Proteins in digitonin-solubilised mitochondria-enriched membranes from wild-type human U2OS cells, summed across a blue native gel [1-214 of 3866]

Human U2OS osteosarcoma cells were homogenised, and a mitochondria-enriched membrane pellet was collected by differential centrifugation. The membranes were solubilised with the mild detergent digitonin, which keeps respiratory complexes and supercomplexes intact, and were separated on a blue native gel. The lane was cut into slices for mass spectrometry. These are the isogenic wild-type control cells for a CRISPR knockout of RTN4IP1, a mitochondrial protein needed for complex I assembly.

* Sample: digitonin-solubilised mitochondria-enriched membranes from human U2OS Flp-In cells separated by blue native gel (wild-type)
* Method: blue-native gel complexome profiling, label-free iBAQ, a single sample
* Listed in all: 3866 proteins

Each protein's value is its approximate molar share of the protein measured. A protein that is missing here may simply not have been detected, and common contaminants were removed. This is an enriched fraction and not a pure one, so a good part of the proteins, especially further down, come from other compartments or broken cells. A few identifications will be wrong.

ANXA2/ANXA2P2 (Annexin A2): 26000 ppm, usual location: secreted and extracellular space; HSPD1 (60 kDa heat shock protein, mitochondrial): 21000 ppm, usual location: mitochondrion; GAPDH (Glyceraldehyde-3-phosphate dehydrogenase): 20000 ppm, usual location: cytoplasm and cytosol; SLC25A5 (ADP/ATP translocase 2): 18000 ppm, usual location: mitochondrion and membrane; ACTG1 (Actin, cytoplasmic 2): 15000 ppm, usual location: cytoplasm and cytoskeleton; HSPE1 (10 kDa heat shock protein, mitochondrial): 14000 ppm, usual location: mitochondrion; ATP5F1B (ATP synthase F(1) complex subunit beta, mitochondrial): 13000 ppm, usual location: mitochondrion; ATP5F1A (ATP synthase F(1) complex subunit alpha, mitochondrial): 12000 ppm, usual location: mitochondrion and cell membrane; DHRS2 (Dehydrogenase/reductase SDR family member 2, mitochondrial): 9400 ppm, usual location: mitochondrion and nucleus; VDAC1 (Non-selective voltage-gated ion channel VDAC1): 9200 ppm, usual location: mitochondrion and cell membrane.
CFL1 (Cofilin-1): 9100 ppm, usual location: nucleus and cytoplasm; EEF1A1/EEF1A1P5 (Elongation factor 1-alpha 1): 8000 ppm, usual location: cytoplasm and nucleus; HSPA9 (Stress-70 protein, mitochondrial): 7900 ppm, usual location: mitochondrion and nucleus; TUBA1B (Tubulin alpha-1B chain): 7800 ppm, usual location: cytoplasm and cytoskeleton; MDH2 (Malate dehydrogenase, mitochondrial): 7400 ppm, usual location: mitochondrion; PPIA (Peptidyl-prolyl cis-trans isomerase A): 6900 ppm, usual location: cytoplasm and secreted; VDAC2 (Non-selective voltage-gated ion channel VDAC2): 6800 ppm, usual location: mitochondrion and membrane; HSP90B1 (Endoplasmin): 6500 ppm, usual location: endoplasmic reticulum and sarcoplasmic reticulum lumen; PDIA6 (Protein disulfide-isomerase A6): 6400 ppm, usual location: endoplasmic reticulum and cell membrane; HSPA5 (Endoplasmic reticulum chaperone BiP): 6200 ppm, usual location: endoplasmic reticulum and melanosome.
PDIA3 (Protein disulfide-isomerase A3): 5700 ppm, usual location: endoplasmic reticulum and melanosome; ATP5F1C (ATP synthase F(1) complex subunit gamma, mitochondrial): 5600 ppm, usual location: mitochondrion; ATP5PD (ATP synthase peripheral stalk subunit d, mitochondrial): 5500 ppm, usual location: mitochondrion; PHB1 (Prohibitin 1): 5300 ppm, usual location: mitochondrion and nucleus; LDHB (L-lactate dehydrogenase B chain): 5300 ppm, usual location: cytoplasm and mitochondrion; ATP5F1D (ATP synthase F(1) complex subunit delta, mitochondrial): 5300 ppm, usual location: mitochondrion; GOT2 (Aspartate aminotransferase, mitochondrial): 5200 ppm, usual location: mitochondrion and cell membrane; ATP5MK (ATP synthase F(0) complex subunit k, mitochondrial): 5200 ppm, usual location: mitochondrion; SOD2 (Superoxide dismutase [Mn], mitochondrial): 5200 ppm, usual location: mitochondrion; ATP5PO (ATP synthase peripheral stalk subunit OSCP, mitochondrial): 5100 ppm, usual location: mitochondrion.
PHB2 (Prohibitin-2): 5100 ppm, usual location: mitochondrion and cytoplasm; HSP90AB1 (Heat shock protein HSP 90-beta): 5000 ppm, usual location: cytoplasm and melanosome; HSD17B10 (3-hydroxyacyl-CoA dehydrogenase type-2): 5000 ppm, usual location: mitochondrion; ENO1 (Alpha-enolase): 4700 ppm, usual location: cytoplasm and cell membrane; TUBB4B (Tubulin beta-4B chain): 4400 ppm, usual location: cytoplasm and cytoskeleton; UQCRC1 (Cytochrome b-c1 complex subunit 1, mitochondrial): 4400 ppm, usual location: mitochondrion; HADHB (Trifunctional enzyme subunit beta, mitochondrial): 4300 ppm, usual location: mitochondrion and endoplasmic reticulum; HSPA8 (Heat shock cognate 71 kDa protein): 4300 ppm, usual location: cytoplasm and melanosome; LDHA (L-lactate dehydrogenase A chain): 4300 ppm, usual location: cytoplasm; ATP5MG (ATP synthase F(0) complex subunit g, mitochondrial): 4300 ppm, usual location: mitochondrion.
PKM (Pyruvate kinase PKM): 4200 ppm, usual location: cytoplasm and nucleus; CD9 (CD9 antigen): 4200 ppm, usual location: cell membrane and membrane; UQCR10 (Cytochrome b-c1 complex subunit 9): 4000 ppm, usual location: mitochondrion; UQCRC2 (Cytochrome b-c1 complex subunit 2, mitochondrial): 3900 ppm, usual location: mitochondrion; RPS27A (Ubiquitin-ribosomal protein eS31 fusion protein): 3800 ppm, usual location: cytoplasm and nucleus; UQCRB (Cytochrome b-c1 complex subunit 7): 3800 ppm, usual location: mitochondrion; LGALS1 (Galectin-1): 3800 ppm, usual location: secreted and extracellular space; SHMT2 (Serine hydroxymethyltransferase, mitochondrial): 3800 ppm, usual location: mitochondrion and cytoplasm; CS (Citrate synthase, mitochondrial): 3700 ppm, usual location: mitochondrion; PRDX5 (Peroxiredoxin-5, mitochondrial): 3700 ppm, usual location: mitochondrion and cytoplasm.
P4HB (Protein disulfide-isomerase): 3700 ppm, usual location: endoplasmic reticulum and melanosome; HADHA (Trifunctional enzyme subunit alpha, mitochondrial): 3600 ppm, usual location: mitochondrion; TUFM (Elongation factor Tu, mitochondrial): 3600 ppm, usual location: mitochondrion; TPI1 (Triosephosphate isomerase): 3500 ppm, usual location: cytoplasm; CALR (Calreticulin): 3500 ppm, usual location: endoplasmic reticulum and cytoplasm; PRDX1 (Peroxiredoxin-1): 3200 ppm, usual location: cytoplasm and melanosome; ATP5ME (ATP synthase F(0) complex subunit e, mitochondrial): 3200 ppm, usual location: mitochondrion; RPLP1 (Large ribosomal subunit protein P1): 3100 ppm; SLIRP (SRA stem-loop-interacting RNA-binding protein, mitochondrial): 3100 ppm, usual location: mitochondrion and nucleus; PRDX3 (Thioredoxin-dependent peroxide reductase, mitochondrial): 3100 ppm, usual location: mitochondrion and cytoplasm.
COX6C (Cytochrome c oxidase subunit 6C): 3100 ppm, usual location: mitochondrion; CYB5B (Cytochrome b5 type B): 2800 ppm, usual location: mitochondrion; GANAB (Neutral alpha-glucosidase AB): 2800 ppm, usual location: endoplasmic reticulum and Golgi; RPL35 (Large ribosomal subunit protein uL29): 2800 ppm, usual location: cytoplasm; ANXA1 (Annexin A1): 2700 ppm, usual location: nucleus and cytoplasm; VDAC3 (Non-selective voltage-gated ion channel VDAC3): 2600 ppm, usual location: mitochondrion and membrane; STOML2 (Stomatin-like protein 2, mitochondrial): 2600 ppm, usual location: cell membrane and mitochondrion; LRPPRC (Leucine-rich PPR motif-containing protein, mitochondrial): 2400 ppm, usual location: mitochondrion and nucleus; GNAI2 (Guanine nucleotide-binding protein G(i) subunit alpha-2): 2400 ppm, usual location: cytoplasm and cytoskeleton; YWHAZ (14-3-3 protein zeta/delta): 2400 ppm, usual location: cytoplasm and melanosome.
RPN2 (Dolichyl-diphosphooligosaccharide--protein glycosyltransferase subunit 2): 2400 ppm, usual location: endoplasmic reticulum; HSPB1 (Heat shock protein beta-1): 2400 ppm, usual location: cytoplasm and nucleus; CYC1 (Cytochrome c1, heme protein, mitochondrial): 2300 ppm, usual location: mitochondrion; SLC25A3 (Solute carrier family 25 member 3): 2300 ppm, usual location: mitochondrion; RPLP2 (Large ribosomal subunit protein P2): 2200 ppm; COX4I1 (Cytochrome c oxidase subunit 4 isoform 1, mitochondrial): 2200 ppm, usual location: mitochondrion; ACO2 (Aconitate hydratase, mitochondrial): 2200 ppm, usual location: mitochondrion; RHOC (Rho-related GTP-binding protein RhoC): 2200 ppm, usual location: cell membrane and cleavage furrow; PPIB (Peptidyl-prolyl cis-trans isomerase B): 2200 ppm, usual location: virion and endoplasmic reticulum; ATP5PB (ATP synthase peripheral stalk subunit b, mitochondrial): 2100 ppm, usual location: mitochondrion.
RPL22 (Large ribosomal subunit protein eL22): 2100 ppm, usual location: cytoplasm; TAGLN2 (Transgelin-2): 2100 ppm; PGRMC1 (Membrane-associated progesterone receptor component 1): 2000 ppm, usual location: microsome membrane and smooth endoplasmic reticulum membrane; VIM (Vimentin): 2000 ppm, usual location: cytoplasm and cytoskeleton; ARF1 (ADP-ribosylation factor 1): 2000 ppm, usual location: Golgi and synapse; ETFB (Electron transfer flavoprotein subunit beta): 2000 ppm, usual location: mitochondrion; FH (Fumarate hydratase, mitochondrial): 1900 ppm, usual location: mitochondrion and cytoplasm; RPL7A (Large ribosomal subunit protein eL8): 1900 ppm, usual location: cytoplasm; ALDOA (Fructose-bisphosphate aldolase A): 1900 ppm, usual location: cytoplasm and myofibril; H1-2 (Histone H1.2): 1900 ppm, usual location: nucleus and chromosome.
UQCRQ (Cytochrome b-c1 complex subunit 8): 1900 ppm, usual location: mitochondrion; LYRM7 (Complex III assembly factor LYRM7): 1800 ppm, usual location: mitochondrion; TOMM20 (Mitochondrial import receptor subunit TOM20 homolog): 1800 ppm, usual location: mitochondrion; C1QBP (Complement component 1 Q subcomponent-binding protein, mitochondrial): 1800 ppm, usual location: mitochondrion and nucleus; OCIAD2 (OCIA domain-containing protein 2): 1800 ppm, usual location: endosome and mitochondrion; UQCRFS1 (Cytochrome b-c1 complex subunit Rieske, mitochondrial): 1800 ppm, usual location: mitochondrion; MTCH2 (Mitochondrial carrier homolog 2): 1800 ppm, usual location: mitochondrion; RPN1 (Dolichyl-diphosphooligosaccharide--protein glycosyltransferase subunit 1): 1800 ppm, usual location: endoplasmic reticulum and melanosome; NPM1 (Nucleophosmin): 1800 ppm, usual location: nucleus and nucleolus; MT-CO2 (Cytochrome c oxidase subunit 2): 1800 ppm, usual location: mitochondrion.
DLD (Dihydrolipoyl dehydrogenase, mitochondrial): 1800 ppm, usual location: mitochondrion and nucleus; ECHS1 (Enoyl-CoA hydratase, mitochondrial): 1700 ppm, usual location: mitochondrion; OAT (Ornithine aminotransferase, mitochondrial): 1700 ppm, usual location: mitochondrion; GNB2 (Guanine nucleotide-binding protein G(I)/G(S)/G(T) subunit beta-2): 1700 ppm, usual location: cytoplasm and perinuclear region; SSBP1 (Single-stranded DNA-binding protein, mitochondrial): 1700 ppm, usual location: mitochondrion; RAB1B/RAB1C (Ras-related protein Rab-1B): 1700 ppm, usual location: cytoplasm and membrane; SFXN1 (Sideroflexin-1): 1700 ppm, usual location: mitochondrion; CKAP4 (Cytoskeleton-associated protein 4): 1700 ppm, usual location: endoplasmic reticulum and cell membrane; S100A10 (Protein S100-A10): 1700 ppm; ALDH1B1 (Aldehyde dehydrogenase X, mitochondrial): 1700 ppm, usual location: mitochondrion.
EEF1D (Elongation factor 1-delta): 1700 ppm, usual location: nucleus; RAN (GTP-binding nuclear protein Ran): 1700 ppm, usual location: nucleus and cytoplasm; NDUFA6 (NADH dehydrogenase [ubiquinone] 1 alpha subcomplex subunit 6): 1700 ppm, usual location: mitochondrion; RPS14 (Small ribosomal subunit protein uS11): 1700 ppm, usual location: cytoplasm and nucleus; TOMM22 (Mitochondrial import receptor subunit TOM22 homolog): 1700 ppm, usual location: mitochondrion; SDHA (Succinate dehydrogenase [ubiquinone] flavoprotein subunit, mitochondrial): 1600 ppm, usual location: mitochondrion; ETFA (Electron transfer flavoprotein subunit alpha, mitochondrial): 1600 ppm, usual location: mitochondrion; NDUFA4 (Cytochrome c oxidase subunit NDUFA4): 1600 ppm, usual location: mitochondrion; COX7A2 (Cytochrome c oxidase subunit 7A2, mitochondrial): 1600 ppm, usual location: mitochondrion; SLC25A6 (ADP/ATP translocase 3): 1600 ppm, usual location: mitochondrion and membrane.
EEF1G (Elongation factor 1-gamma): 1600 ppm; NDUFB4 (NADH dehydrogenase [ubiquinone] 1 beta subcomplex subunit 4): 1600 ppm, usual location: mitochondrion; RAB11B (Ras-related protein Rab-11B): 1600 ppm, usual location: recycling endosome membrane and cytoplasmic vesicle; RPL6 (Large ribosomal subunit protein eL6): 1600 ppm, usual location: cytoplasm and cytosol; CCT6A (T-complex protein 1 subunit zeta): 1500 ppm, usual location: cytoplasm; TRAP1 (Heat shock protein 75 kDa, mitochondrial): 1500 ppm, usual location: mitochondrion; CANX (Calnexin): 1500 ppm, usual location: endoplasmic reticulum and mitochondrion; RPL7 (Large ribosomal subunit protein uL30): 1500 ppm, usual location: cytoplasm; ALDH7A1 (Alpha-aminoadipic semialdehyde dehydrogenase): 1500 ppm, usual location: cytoplasm and cytosol; YWHAE (14-3-3 protein epsilon): 1500 ppm, usual location: nucleus and cytoplasm.
HMGB1 (High mobility group protein B1): 1500 ppm, usual location: nucleus and chromosome; FAM162A (Protein FAM162A): 1500 ppm, usual location: mitochondrion; SERPINH1 (Serpin H1): 1500 ppm, usual location: endoplasmic reticulum; ACADM (Medium-chain specific acyl-CoA dehydrogenase, mitochondrial): 1500 ppm, usual location: mitochondrion; SUMO2/SUMO4 (Small ubiquitin-related modifier 2): 1500 ppm, usual location: nucleus and pml body; CYB5A (Cytochrome b5): 1500 ppm, usual location: endoplasmic reticulum and microsome membrane; TUBB (Tubulin beta chain): 1400 ppm, usual location: cytoplasm and cytoskeleton; NME2 (Nucleoside diphosphate kinase B): 1400 ppm, usual location: cytoplasm and cell projection; YWHAQ (14-3-3 protein theta): 1400 ppm, usual location: cytoplasm; ALDH18A1 (Delta-1-pyrroline-5-carboxylate synthase): 1400 ppm, usual location: mitochondrion.
ACOT1 (Acyl-coenzyme A thioesterase 1): 1400 ppm, usual location: cytoplasm and cytosol; EIF5A (Eukaryotic translation initiation factor 5A-1): 1400 ppm, usual location: cytoplasm and nucleus; COX5B (Cytochrome c oxidase subunit 5B, mitochondrial): 1400 ppm, usual location: mitochondrion; CCT7 (T-complex protein 1 subunit eta): 1400 ppm, usual location: cytoplasm; CCT2 (T-complex protein 1 subunit beta): 1400 ppm, usual location: cytoplasm; ALDH2 (Aldehyde dehydrogenase, mitochondrial): 1400 ppm, usual location: mitochondrion; KRT8 (Keratin, type II cytoskeletal 8): 1400 ppm, usual location: cytoplasm and nucleus; CD59 (CD59 glycoprotein): 1400 ppm, usual location: cell membrane and secreted; B4DLN1 (Mitochondrial dicarboxylate carrier): 1400 ppm; RPS12 (Small ribosomal subunit protein eS12): 1300 ppm, usual location: cytoplasm and nucleus.
KRT18 (Keratin, type I cytoskeletal 18): 1300 ppm, usual location: nucleus and cytoplasm; HNRNPK (Heterogeneous nuclear ribonucleoprotein K): 1300 ppm, usual location: cytoplasm and nucleus; RPS20 (Small ribosomal subunit protein uS10): 1300 ppm, usual location: cytoplasm; NDUFA5 (NADH dehydrogenase [ubiquinone] 1 alpha subcomplex subunit 5): 1300 ppm, usual location: mitochondrion; RPLP0/RPLP0P6 (Large ribosomal subunit protein uL10): 1300 ppm, usual location: nucleus and cytoplasm; TCP1 (T-complex protein 1 subunit alpha): 1300 ppm, usual location: cytoplasm and cytosol; RPS18 (Small ribosomal subunit protein uS13): 1300 ppm, usual location: cytoplasm; SLC3A2 (Amino acid transporter heavy chain SLC3A2): 1300 ppm, usual location: apical cell membrane and cell membrane; HSP90AA1 (Heat shock protein HSP 90-alpha): 1300 ppm, usual location: nucleus and cytoplasm; EEF2 (Elongation factor 2): 1300 ppm, usual location: cytoplasm and nucleus.
RPL27 (Large ribosomal subunit protein eL27): 1300 ppm, usual location: cytoplasm and cytosol; TMX1 (Thioredoxin-related transmembrane protein 1): 1300 ppm, usual location: endoplasmic reticulum and mitochondrion; YWHAB (14-3-3 protein beta/alpha): 1300 ppm, usual location: cytoplasm and melanosome; RTN4 (Reticulon-4): 1200 ppm, usual location: endoplasmic reticulum and cell membrane; PRDX4 (Peroxiredoxin-4): 1200 ppm, usual location: cytoplasm and endoplasmic reticulum; RAB5C (Ras-related protein Rab-5C): 1200 ppm, usual location: cell membrane and early endosome membrane; DEFA3/DEFA1 (Neutrophil defensin 3): 1200 ppm, usual location: secreted; CCT8 (T-complex protein 1 subunit theta): 1200 ppm, usual location: cytoplasm and cytoskeleton; PYCR1 (Pyrroline-5-carboxylate reductase 1, mitochondrial): 1200 ppm, usual location: mitochondrion; DAD1 (Dolichyl-diphosphooligosaccharide--protein glycosyltransferase subunit DAD1): 1200 ppm, usual location: endoplasmic reticulum.
GLS (Glutaminase kidney isoform, mitochondrial): 1200 ppm, usual location: mitochondrion and cytoplasm; ATP1A1 (Sodium/potassium-transporting ATPase subunit alpha-1): 1200 ppm, usual location: cell membrane and basolateral cell membrane; RPS19 (Small ribosomal subunit protein eS19): 1200 ppm, usual location: cytoplasm and nucleus; NDUFA13 (NADH dehydrogenase [ubiquinone] 1 alpha subcomplex subunit 13): 1200 ppm, usual location: mitochondrion and nucleus; RPS8 (Small ribosomal subunit protein eS8): 1200 ppm, usual location: cytoplasm and membrane; RPS3 (Small ribosomal subunit protein uS3): 1100 ppm, usual location: cytoplasm and nucleus; FDXR (NADPH:adrenodoxin oxidoreductase, mitochondrial): 1100 ppm, usual location: mitochondrion; CCT3 (T-complex protein 1 subunit gamma): 1100 ppm, usual location: cytoplasm; RPL18 (Large ribosomal subunit protein eL18): 1100 ppm, usual location: cytoplasm and cytosol; RPL18A (Large ribosomal subunit protein eL20): 1100 ppm, usual location: cytoplasm.
DPM3 (Dolichol-phosphate mannosyltransferase subunit 3): 1100 ppm, usual location: endoplasmic reticulum; NDUFB9 (NADH dehydrogenase [ubiquinone] 1 beta subcomplex subunit 9): 1100 ppm, usual location: mitochondrion; COX20 (Cytochrome c oxidase assembly protein COX20, mitochondrial): 1100 ppm, usual location: mitochondrion; RACK1 (Small ribosomal subunit protein RACK1): 1100 ppm, usual location: cell membrane and cytoplasm; GSTP1 (Glutathione S-transferase P): 1100 ppm, usual location: cytoplasm and mitochondrion; HYOU1 (Hypoxia up-regulated protein 1): 1100 ppm, usual location: endoplasmic reticulum; GNB1 (Guanine nucleotide-binding protein G(I)/G(S)/G(T) subunit beta-1): 1100 ppm; FLNA (Filamin-A): 1100 ppm, usual location: cytoplasm and cell cortex; DDOST (Dolichyl-diphosphooligosaccharide--protein glycosyltransferase 48 kDa subunit): 1100 ppm, usual location: endoplasmic reticulum; DLST (Dihydrolipoyllysine-residue succinyltransferase component of 2-oxoglutarate dehydrogenase complex, mitochondrial): 1100 ppm, usual location: mitochondrion and nucleus.
HIGD1A (HIG1 domain family member 1A, mitochondrial): 1100 ppm, usual location: mitochondrion; PAICS (Bifunctional phosphoribosylaminoimidazole carboxylase/phosphoribosylaminoimidazole succinocarboxamide synthetase): 1100 ppm; RAB7A (Ras-related protein Rab-7a): 1100 ppm, usual location: cytoplasmic vesicle and phagosome membrane; RPL12 (Large ribosomal subunit protein uL11): 1100 ppm, usual location: cytoplasm; NDUFS5 (NADH dehydrogenase [ubiquinone] iron-sulfur protein 5): 1100 ppm, usual location: mitochondrion; NDUFS1 (NADH-ubiquinone oxidoreductase 75 kDa subunit, mitochondrial): 1000 ppm, usual location: mitochondrion; RPL39P5/RPL39 (Putative ribosomal protein eL39-like 5): 1000 ppm; FLNC (Filamin-C): 1000 ppm, usual location: cytoplasm and membrane; TOMM40 (Mitochondrial import receptor subunit TOM40 homolog): 1000 ppm, usual location: mitochondrion; GRPEL1 (GrpE protein homolog 1, mitochondrial): 1000 ppm, usual location: mitochondrion.
ARHGDIA (Rho GDP-dissociation inhibitor 1): 1000 ppm, usual location: cytoplasm; ERO1A (ERO1-like protein alpha): 1000 ppm, usual location: endoplasmic reticulum and Golgi; RPS9 (Small ribosomal subunit protein uS4): 1000 ppm, usual location: cytoplasm and nucleus; PGAM1 (Phosphoglycerate mutase 1): 1000 ppm; CYCS (Cytochrome c): 1000 ppm, usual location: mitochondrion; PDIA4 (Protein disulfide-isomerase A4): 1000 ppm, usual location: endoplasmic reticulum and melanosome; TXNDC5 (Thioredoxin domain-containing protein 5): 1000 ppm, usual location: endoplasmic reticulum; MYH9 (Myosin-9): 1000 ppm, usual location: cytoplasm and cytoskeleton; ACADVL (Very long-chain specific acyl-CoA dehydrogenase, mitochondrial): 1000 ppm, usual location: mitochondrion; EIF4A1 (Eukaryotic initiation factor 4A-I): 1000 ppm, usual location: cytoplasm and perinuclear region.
GPRC5A (Retinoic acid-induced protein 3): 1000 ppm, usual location: cell membrane and cytoplasmic vesicle membrane; RPL15 (Large ribosomal subunit protein eL15): 1000 ppm, usual location: cytoplasm; CCT4 (T-complex protein 1 subunit delta): 1000 ppm, usual location: cytoplasm and melanosome; SLC25A13 (Electrogenic aspartate/glutamate antiporter SLC25A13, mitochondrial): 1000 ppm, usual location: mitochondrion.

Mitochondrial proteins rank high, including the HSPD1–HSPE1 chaperonin, ATP synthase subunits, VDAC channels and complex III core subunits. ER chaperones, GAPDH, actin and annexin A2 also sit near the top, because a 22,000 g membrane pellet is a crude fraction and not purified mitochondria.